Sus scrofa Glutamate carboxypeptidase 2 (FOLH1)

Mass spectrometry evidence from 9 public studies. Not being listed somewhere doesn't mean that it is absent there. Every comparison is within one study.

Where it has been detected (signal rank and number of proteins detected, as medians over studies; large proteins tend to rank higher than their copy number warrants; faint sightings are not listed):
- ileal contents: rank 100 of 270 (1 study)
- granulosa cells: rank 530 of 3700 (2 studies, 450 to 620)
- kidney: rank 680 of 3300 (1 study)
- anterior pituitary cells: rank 1000 of 6400 (1 study)
- artery: rank 670 of 2100 (1 study)
- lung: rank 3000 of 6100 (1 study)
- heart left ventricle: rank 2400 of 3500 (1 study)
- endometrium: rank 2900 of 5100 (1 study)